**Arabidopsis thaliana RPL38A (Large ribosomal subunit protein eL38z/eL38y)**

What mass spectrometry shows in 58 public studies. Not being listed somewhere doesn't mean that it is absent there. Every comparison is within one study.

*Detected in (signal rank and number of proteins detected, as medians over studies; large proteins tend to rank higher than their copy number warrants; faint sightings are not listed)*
* rosette: #240 of 3100 (4 studies, 200 to 1600)
* embryo: #270 of 1900 (1 study)
* root: #480 of 5700 (6 studies, 150 to 1500)
* cultured cells: #490 of 3500 (3 studies, 140 to 1800)
* seed: #570 of 4600 (2 studies, 540 to 590)
* whole plant: #600 of 4600 (5 studies, 360 to 860)
* cell suspension culture: #740 of 4800 (1 study)
* seedling: #740 of 3800 (19 studies, middle half 640 to 1100)
* mature pollen: #760 of 3700 (1 study)
* shoot: #960 of 4400 (5 studies, 370 to 1800)
* leaf: #1000 of 2700 (8 studies, middle half 940 to 1100)
* seedling (Arabidopsis thaliana with Actinacidiphila bryophytorum): #1200 of 2400 (1 study)
* leaf epidermis (Arabidopsis thaliana with Fusarium graminearum): #1600 of 3600 (1 study)
* seedling (Arabidopsis thaliana with Actinacidiphila cocklensis): #1400 of 2400 (1 study)
* leaf epidermis: #2000 of 3700 (1 study)

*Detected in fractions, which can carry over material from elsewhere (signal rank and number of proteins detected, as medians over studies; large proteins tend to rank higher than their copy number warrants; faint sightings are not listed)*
* seed, monosomes: #39 of 6300 (1 study)
* seed, polysomes: #120 of 5300 (1 study)
* leaf, membranes: #360 of 2600 (1 study)
* cultured cells, clathrin-coated vesicles: #420 of 3400 (1 study)
* cell suspension culture, soluble fraction: #630 of 6000 (1 study)
* root, plasma membrane: #700 of 4800 (1 study)

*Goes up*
* Arabidopsis thaliana suspension cell cultures | phosphate vs phosphate-starved | 2.1x (n=4)
* Arabidopsis thaliana suspension cell cultures | phosphite vs phosphate-starved | 1.5x (n=4)
* 8-day-old dark-grown seedlings of Arabidopsis thaliana | lon1-1 mutant vs wild type Col-0 | 1.6x (n=3)
* shoots of Arabidopsis thaliana seedlings | 48 h phosphate resupply vs continued phosphate starvation | 2.1x (n=4)

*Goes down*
* seeds of Arabidopsis thaliana accession Cvi-0 vs seeds of Arabidopsis thaliana accession Col-0 | Cvi-0 vs Col-0, imbibed seeds, polysomal fraction | 2.6x (n=3)

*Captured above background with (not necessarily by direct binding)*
* streptavidin pull-downs of biotinylated proteins from Arabidopsis thaliana seedlings expressing TurboID | ERC1-TurboID pull-down vs TurboID alone | 2.5x (n=3)
* streptavidin pull-downs from 7-day-old Arabidopsis thaliana seedlings expressing TurboID-Venus-ROP6 vs streptavidin pull-downs from 7-day-old Arabidopsis thaliana seedlings expressing TurboID-YFP | TurboID-ROP6 pull-down vs TurboID-YFP alone, both mock-treated | 6.8x (n=3)